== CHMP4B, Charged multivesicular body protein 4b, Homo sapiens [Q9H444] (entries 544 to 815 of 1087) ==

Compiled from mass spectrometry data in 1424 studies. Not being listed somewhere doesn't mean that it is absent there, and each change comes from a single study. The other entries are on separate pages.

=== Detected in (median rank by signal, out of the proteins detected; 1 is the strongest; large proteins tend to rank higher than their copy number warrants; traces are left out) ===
  thymus  rank 1100 of 3100 (1 study)
  dorsolateral prefrontal cortex  rank 1100 of 2800 (1 study)
  neuroblastoma cells  rank 1300 of 3800 (1 study)
  sonicate fluid  rank 900 of 1900 (2 studies, 680 to 1100)
  HPDE cells  rank 1100 of 2500 (1 study)
  WM-266-4 cells  rank 1000 of 2500 (1 study)
  prostate  rank 1400 of 4700 (2 studies, 1400 to 1500)
  pancreatic stroma  rank 940 of 2000 (1 study)
  colon submucosa/wall  rank 1200 of 3000 (1 study)
  SGBS preadipocytes  rank 1100 of 2600 (1 study)
  left ventricle  rank 1500 of 5000 (5 studies, 1400 to 1700)
  sensorimotor cortex  rank 1200 of 3200 (1 study)
  KM12 cells  rank 1600 of 5500 (2 studies, 770 to 2400)
  NLF cells  rank 1300 of 3600 (1 study)
  OCI-AML3 cells  rank 1400 of 4300 (3 studies, 680 to 1600)
  left atrium  rank 1500 of 5300 (1 study)
  UT-7 cells  rank 1600 of 5900 (1 study)
  breast tumor  rank 1300 of 3700 (8 studies, middle half 750 to 1500)
  293T cells  rank 1600 of 5400 (2 studies, 1300 to 1800)
  SUM159PT cells  rank 1600 of 5600 (5 studies, 970 to 2000)
  Ramos cells  rank 1400 of 4500 (5 studies, 800 to 1600)
  LM3 cells  rank 1600 of 5300 (1 study)
  Kasumi-1 cells  rank 1400 of 4500 (3 studies, 660 to 1400)
  myotubes  rank 1100 of 2500 (3 studies, 550 to 1100)
  HCCLM3 cells  rank 1600 of 5800 (1 study)
  circulating osteoprogenitor cells  rank 1200 of 2900 (1 study)
  lung airway cells  rank 840 of 1500 (1 study)
  1BR3-hTERT cells  rank 1900 of 7400 (1 study)
  iPSC-derived dopaminergic neurons  rank 2000 of 8800 (1 study)
  HCT116 cells  rank 1600 of 5600 (30 studies, middle half 1400 to 2100)
  THP-1 cells (Homo sapiens with Semliki Forest virus)  rank 1500 of 4900 (1 study)
  Purkinje cells  rank 1300 of 3400 (1 study)
  MCF7 and T47D cells  rank 1900 of 7400 (1 study)
  ileal surface epithelium  rank 710 of 1100 (1 study)
  SUIT-2 cells  rank 1100 of 2500 (1 study)
  thoracic aorta  rank 1800 of 6800 (1 study)
  SK-N-BE(2)-C cells  rank 1500 of 4700 (1 study)
  intervertebral disc  rank 820 of 1400 (1 study)
  HCA2 fibroblasts  rank 980 of 2000 (1 study)
  metastatic tumor  rank 1000 of 2100 (1 study)
  P12-ICHIKAWA cells  rank 1300 of 3300 (1 study)
  dental pulp stem cells  rank 1500 of 4400 (1 study)
  LNCaP cells  rank 1700 of 6100 (6 studies, 900 to 2900)
  differentiated SH-SY5Y cells  rank 810 of 1300 (1 study)
  Huh7 cells (Homo sapiens with Zika virus)  rank 940 of 1800 (1 study)
  heart  rank 1300 of 3500 (4 studies, 880 to 1600)
  bone marrow mesenchymal progenitor cells  rank 1300 of 3500 (1 study)
  MKL-1 cells (Homo sapiens with Merkel cell polyomavirus)  rank 1400 of 3900 (1 study)
  pericytes  rank 1800 of 6500 (1 study)
  Huh7 cells (Homo sapiens with Severe acute respiratory syndrome coronavirus 2)  rank 1700 of 5900 (2 studies, 1200 to 2200)
  WaGa cells (Homo sapiens with Merkel cell polyomavirus)  rank 1500 of 4200 (1 study)
  OCI cells  rank 1200 of 2900 (1 study)
  thyroid gland  rank 1500 of 4100 (2 studies, 1300 to 1600)
  MDA-MB-415 cells  rank 1400 of 4000 (1 study)
  iPSC-derived cardiac cells  rank 1900 of 6800 (1 study)
  gingival crevicular fluid (Homo sapiens with microbial community)  rank 1100 of 2500 (1 study)
  3D bone model  rank 1300 of 3300 (1 study)
  ovarian carcinoma  rank 1500 of 4400 (1 study)
  white matter  rank 1300 of 3100 (4 studies, 960 to 1600)
  spleen  rank 1300 of 3200 (1 study)
  bone marrow mesenchymal stem cells  rank 1400 of 4000 (3 studies, 1100 to 1500)
  DKFZ-BT66 cells  rank 1700 of 5700 (1 study)
  lentoid bodies  rank 2100 of 8700 (1 study)
  internal thoracic artery endothelial cells  rank 1300 of 3000 (1 study)
  tumor pericytes  rank 1700 of 5600 (1 study)
  skull  rank 1500 of 4200 (2 studies, 1200 to 1800)
  ACHN cells  rank 1300 of 3400 (1 study)
  amniotic fluid cells  rank 1100 of 2200 (2 studies, 990 to 1200)
  femoral artery  rank 1400 of 3600 (1 study)
  kidney tubulointerstitium  rank 1900 of 6800 (1 study)
  regulatory T cells  rank 1300 of 3100 (1 study)
  Caki-1 cells  rank 1200 of 2800 (2 studies)
  skin-derived mast cells  rank 1500 of 4100 (1 study)
  CCRF-CEM cells  rank 1400 of 3600 (1 study)
  medulloblastoma  rank 2000 of 7700 (2 studies, 1900 to 2200)
  brain  rank 1600 of 4500 (4 studies, 650 to 1800)
  bone marrow stromal cells  rank 1200 of 2800 (2 studies, 440 to 2000)
  HSB-2 cells  rank 1400 of 3300 (1 study)
  conventional CD4+ T cells  rank 1300 of 3000 (1 study)
  CaOV3 cells  rank 1700 of 5000 (1 study)
  SUIT-2.028 cells  rank 980 of 1700 (1 study)
  lung tumor  rank 1600 of 4700 (5 studies, 1000 to 3300)
  blood serum  rank 870 of 1300 (1 study)
  mesangial cells  rank 2000 of 6800 (1 study)
  HFFF-TERT fibroblasts (Homo sapiens with human cytomegalovirus)  rank 1800 of 5800 (1 study)
  RPMI-8226 cells  rank 1600 of 4500 (2 studies, 1100 to 2100)
  HCC1937 cells  rank 1500 of 4100 (1 study)
  HPB-ALL cells  rank 1400 of 3200 (1 study)
  A549 cells (Homo sapiens with Influenza B virus)  rank 1800 of 5300 (1 study)
  embryoid bodies  rank 2000 of 7200 (1 study)
  BE(2)-C cells  rank 1800 of 5400 (2 studies, 1100 to 2500)
  RPTEC/TERT1 cells  rank 1400 of 3300 (2 studies, 1300 to 1500)
  SU.86.86 cells  rank 2200 of 7900 (1 study)
  WPMY-1 cells  rank 1300 of 3100 (1 study)
  premotor cortex  rank 1500 of 3700 (1 study)
  U2OS cells  rank 1700 of 5000 (19 studies, middle half 1300 to 2000)
  retina  rank 1600 of 4100 (2 studies, 1100 to 2000)
  RD cells (Homo sapiens with Enterovirus A71)  rank 1200 of 2600 (1 study)
  skeletal muscle fibers  rank 1200 of 2300 (2 studies, 950 to 1400)
  medulloblastoma tumor  rank 2200 of 8300 (1 study)
  Merkel cell carcinoma xenograft tumor (Homo sapiens with Mus musculus)  rank 2500 of 11000 (1 study)
  thyroid  rank 1100 of 1900 (2 studies)
  temporal cortex  rank 1700 of 4800 (2 studies, 1300 to 2100)
  exocrine pancreas parenchyma  rank 1900 of 5900 (1 study)
  thrombus  rank 1200 of 2300 (1 study)
  iPSC-derived neurons  rank 2000 of 6600 (5 studies, 970 to 3000)
  NCM460 cells  rank 910 of 1300 (1 study)
  SK-N-BE(2) cells (Homo sapiens with Human alphaherpesvirus 3)  rank 1900 of 5600 (1 study)
  MOLT-16 cells  rank 1400 of 3400 (1 study)
  H4 cells  rank 1800 of 5100 (1 study)
  MEL202 R625G-DEG cells  rank 2200 of 7900 (1 study)
  VCaP cells  rank 2000 of 6300 (2 studies, 1300 to 2600)
  epidermis  rank 1100 of 2100 (4 studies, 670 to 1600)
  mitral valve  rank 1100 of 1900 (2 studies, 360 to 1800)
  HLE-B3 cells  rank 1700 of 4600 (1 study)
  H4 neuroglioma cells  rank 1500 of 3500 (1 study)
  HEL cells  rank 1900 of 5500 (1 study)
  SUP-T1 cells  rank 1300 of 2700 (2 studies, 1200 to 1400)
  entorhinal cortex  rank 1800 of 4800 (1 study)
  Huh7 cells (Homo sapiens with Dengue virus)  rank 1100 of 1800 (1 study)
  skin  rank 1500 of 3600 (8 studies, middle half 1200 to 1800)
  carotid artery  rank 1200 of 2200 (1 study)
  lymph node  rank 1100 of 2000 (1 study)
  UM-UC-3 cells  rank 1800 of 5200 (1 study)
  nasal epithelium ALI culture (Homo sapiens with Severe acute respiratory syndrome coronavirus 2)  rank 1700 of 4300 (1 study)
  retinal pigment epithelium  rank 2200 of 7100 (1 study)
  brown adipocytes  rank 1400 of 3100 (1 study)
  urothelial tumoroids  rank 1600 of 3800 (1 study)
  LOUCY cells  rank 1600 of 3600 (1 study)
  SK-N-SH cells (Homo sapiens with West Nile virus)  rank 1500 of 3200 (1 study)
  KARPAS-45 cells  rank 1500 of 3400 (1 study)
  UMRC-2 cells  rank 1300 of 2400 (1 study)
  NUGC-4 cells  rank 1300 of 2300 (1 study)
  HD-MB03 cells  rank 1700 of 4300 (2 studies, 1600 to 1800)
  kidney organoids  rank 1600 of 3800 (2 studies, 980 to 2300)
  endothelial cells  rank 1700 of 4300 (1 study)
  myocardium  rank 1400 of 2800 (1 study)
  olfactory mucosa  rank 1500 of 3300 (1 study)
  Huh-7 Lunet cells  rank 1400 of 2700 (1 study)
  air-liquid interface bronchial epithelial cultures (Homo sapiens with Rhinovirus C)  rank 1200 of 1900 (1 study)
  peripheral blood leukemia cells  rank 2000 of 5600 (3 studies, 1900 to 2200)
  iris  rank 1400 of 2800 (1 study)
  MelJuSo cells  rank 1900 of 5000 (2 studies, 1800 to 2000)
  nasal epithelium ALI culture  rank 1700 of 4300 (1 study)
  OMM2.3 cells  rank 1500 of 3300 (1 study)
  low-density neutrophils  rank 1500 of 3200 (1 study)
  H1975 cells  rank 1500 of 3000 (1 study)
  cultured cancer cells  rank 2500 of 8300 (1 study)
  bladder cancer cell lines  rank 1900 of 4900 (1 study)
  motor cortex  rank 1500 of 3000 (1 study)
  SK-N-SH cells (Homo sapiens with Japanese encephalitis virus)  rank 1500 of 3200 (1 study)
  SU-DIPGXIII cells  rank 1400 of 2600 (1 study)
  RH36 cells  rank 1800 of 4300 (1 study)
  Hs 578T cells  rank 2000 of 5600 (2 studies, 1300 to 2800)
  pancreatic tumor stroma  rank 1200 of 1900 (1 study)
  acute myeloid leukemia cells  rank 1800 of 4300 (1 study)
  BT-474 cells  rank 2100 of 5800 (4 studies, 840 to 2900)
  pancreatic β-like cell spheroids  rank 1300 of 2400 (1 study)
  cerebellum  rank 1700 of 3700 (4 studies, 930 to 2500)
  SeAx cells  rank 1600 of 3500 (1 study)
  skeletal muscle  rank 1400 of 2700 (11 studies, middle half 1100 to 1600)
  N/TERT-1 keratinocytes  rank 2300 of 6900 (1 study)
  LUHMES cells  rank 1900 of 4700 (2 studies, 1700 to 2000)
  urothelial tumor cells  rank 1700 of 3700 (1 study)
  tumor interstitial fluid  rank 1300 of 2200 (1 study)
  nasal mucosa  rank 1700 of 4000 (1 study)
  oral squamous cell carcinoma tissue  rank 1100 of 1700 (1 study)
  metastatic pancreatic ductal adenocarcinoma tumor  rank 2300 of 7000 (1 study)
  Hep3B2.1-7 cells  rank 2300 of 6600 (1 study)
  SK-N-SH cells  rank 1600 of 3300 (1 study)
  heart left ventricle  rank 1800 of 4300 (4 studies, 1200 to 2000)
  skeletal muscle myotubes  rank 1600 of 3400 (2 studies, 1300 to 2000)
  A549 cells (Homo sapiens with Human adenovirus C serotype 5)  rank 2100 of 5600 (1 study)
  surgical drain fluid  rank 1200 of 1700 (1 study)
  olfactory bulb  rank 1600 of 3000 (2 studies, 1500 to 1600)
  hepatocytes  rank 1800 of 4100 (5 studies, 1200 to 3500)
  peripheral blood AML blasts  rank 2100 of 5500 (1 study)
  DKFZ-BT40 cells  rank 2100 of 5600 (1 study)
  temporal lobe  rank 1800 of 3800 (1 study)
  teratoma  rank 1700 of 3400 (1 study)
  2102Ep cells  rank 1600 of 3200 (1 study)
  CD8+ T cell clones  rank 1600 of 2800 (1 study)
  PEER cells  rank 1700 of 3400 (1 study)
  TIG-3 cells  rank 2400 of 6700 (1 study)
  KBM-7 cells  rank 2600 of 7500 (1 study)
  92-1 cells  rank 1600 of 2900 (1 study)
  NBL-S cells  rank 1900 of 3900 (1 study)
  occipital cortex  rank 1800 of 3800 (1 study)
  VL-17A cells  rank 2300 of 6100 (1 study)
  muscle-tendon tissue  rank 1600 of 3000 (1 study)
  CD34+ bone marrow cells  rank 1900 of 4100 (1 study)
  HSMM-C3 cells  rank 2000 of 4100 (1 study)
  frontal cortex  rank 1900 of 3900 (4 studies, 1100 to 2800)
  C-28/I2 cells  rank 1900 of 3800 (1 study)
  pancreas  rank 1600 of 2600 (5 studies, 490 to 1900)
  meibomian gland carcinoma cells  rank 1900 of 3800 (1 study)
  liver sinusoidal endothelial cells  rank 2600 of 6800 (1 study)
  CuFi-5 cells  rank 1900 of 3700 (1 study)
  Patu-T cells  rank 1600 of 2800 (1 study)
  HSC-6 cells  rank 1800 of 3200 (1 study)
  skin tumor  rank 2500 of 6500 (1 study)
  A673 cells  rank 2400 of 5900 (2 studies, 1600 to 3200)
  H1944 cells  rank 1600 of 2700 (1 study)
  hepatocyte-like cells  rank 1800 of 3300 (1 study)
  parietal cortex  rank 1900 of 3700 (1 study)
  olfactory neuroepithelial cells  rank 1700 of 2900 (1 study)
  liver  rank 2200 of 4900 (15 studies, middle half 1800 to 2400)
  perirhinal cortex  rank 2300 of 4900 (1 study)
  breast  rank 2600 of 6600 (2 studies, 1400 to 3900)
  cortical plate  rank 1700 of 2600 (1 study)
  hepatocyte spheroids  rank 1900 of 3200 (3 studies, 1000 to 2300)
  glioblastoma primary cells  rank 1900 of 3200 (1 study)
  HepAD38 cells  rank 2200 of 4400 (1 study)
  foreskin fibroblasts  rank 1800 of 3000 (3 studies, 930 to 1900)
  kidney cortex  rank 2300 of 4600 (2 studies, 1400 to 3100)
  naive pluripotent stem cells  rank 2200 of 4300 (1 study)
  vertebra bone marrow  rank 2500 of 5400 (1 study)
  SCC-25 cells  rank 1900 of 3300 (1 study)
  bone marrow stromal stem cells  rank 2000 of 3700 (1 study)
  anterior lens capsule  rank 2500 of 5500 (1 study)
  dermis  rank 1700 of 2500 (2 studies, 1600 to 1800)
  adipocytes  rank 2100 of 3700 (2 studies, 2000 to 2200)
  pelvis bone marrow  rank 2500 of 5500 (1 study)
  IMR-90 cells  rank 3000 of 7500 (1 study)
  cultured adipocytes  rank 2700 of 6000 (1 study)
  diffuse intrinsic pontine glioma cells  rank 1800 of 2600 (1 study)
  bile duct  rank 2400 of 4600 (1 study)
  CHME3 cells  rank 2100 of 3800 (1 study)
  adipose-derived stem cells  rank 1900 of 3100 (1 study)
  KYSE-270 cells  rank 3200 of 8300 (1 study)
  UPMM3 cells  rank 2000 of 3200 (1 study)
  epithelial cells  rank 1900 of 2900 (1 study)
  placenta barrier model  rank 3000 of 7000 (1 study)
  UPMD2 cells  rank 2100 of 3200 (1 study)
  OV81.2 cells  rank 3100 of 7200 (1 study)
  skull bone marrow  rank 2500 of 4300 (1 study)
  right atrial appendage  rank 2400 of 3900 (1 study)
  intracellular in epithelial cells (Pseudomonas aeruginosa with Homo sapiens)  rank 2500 of 4200 (1 study)
  peripheral blood leukocytes  rank 2700 of 4100 (1 study)
  endometrium  rank 2700 of 4000 (1 study)
  D283 Med cells  rank 4200 of 9600 (1 study)
  AML blasts  rank 3300 of 5800 (2 studies, 2200 to 4400)
  SCaBER cells  rank 3300 of 5400 (1 study)
  OECM-1 cells  rank 3800 of 6700 (1 study)
  OV231 cells  rank 4000 of 7200 (1 study)
  PEO1 cells  rank 3800 of 6300 (1 study)
  organotypic epidermis  rank 4000 of 6700 (1 study)

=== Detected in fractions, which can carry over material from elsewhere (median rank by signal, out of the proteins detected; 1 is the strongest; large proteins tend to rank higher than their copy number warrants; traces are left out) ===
  Caco-2 cells, extracellular vesicles  rank 11 of 1700 (1 study)
  HIPEC cells, extracellular vesicles  rank 44 of 2200 (1 study)
  HIPEC cells, extracellular vesicles (Homo sapiens with Human betaherpesvirus 5)  rank 49 of 2300 (1 study)
  BxPC-3 cells, extracellular vesicles  rank 65 of 3600 (2 studies, 45 to 85)
  ARPE-19 cells, extracellular vesicles  rank 81 of 1700 (1 study)
  MCF10A cells, extracellular vesicles  rank 90 of 1500 (2 studies, 59 to 120)
  urine, extracellular vesicles  rank 92 of 1500 (9 studies, middle half 88 to 300)
  endothelial cell-pericyte junctions, cell-cell junctions  rank 64 of 630 (1 study)
  C91/PL cells, virions (Homo sapiens with Human T-lymphotropic virus 1)  rank 120 of 2100 (1 study)
  LAPC-4 cells, extracellular vesicles  rank 220 of 5600 (1 study)
  K562 cells, lysosomal insoluble fraction  rank 180 of 3600 (1 study)
  BxPC-3 cells, extracellular vesicles (Homo sapiens with Rattus norvegicus)  rank 94 of 960 (1 study)
  HUVEC, extracellular vesicles (Homo sapiens with Zika virus)  rank 83 of 660 (1 study)
  IGR37 cells, insoluble secretome fraction  rank 67 of 420 (1 study)
  culture medium, virions (Mason-Pfizer monkey virus with Homo sapiens)  rank 39 of 140 (1 study)
  OMM2.5 cells, extracellular vesicles  rank 140 of 1600 (1 study)
  COLO 205 cells, extracellular vesicles  rank 170 of 2100 (1 study)
  amniotic fluid, extracellular vesicles  rank 260 of 3400 (3 studies, 250 to 530)
  HEK293T cells, extracellular vesicles  rank 220 of 2300 (4 studies, 120 to 400)
  SK-MEL-147 cells, extracellular vesicles  rank 110 of 500 (1 study)
  MDA-MB-231 cells, membranes  rank 320 of 4300 (1 study)
  seminal plasma, extracellular vesicles  rank 230 of 2200 (1 study)
  middle frontal gyrus, membranes  rank 200 of 1700 (1 study)
  spinal cord, synaptoneurosomes  rank 380 of 5500 (1 study)
  SW480 cells, extracellular vesicles  rank 240 of 2000 (1 study)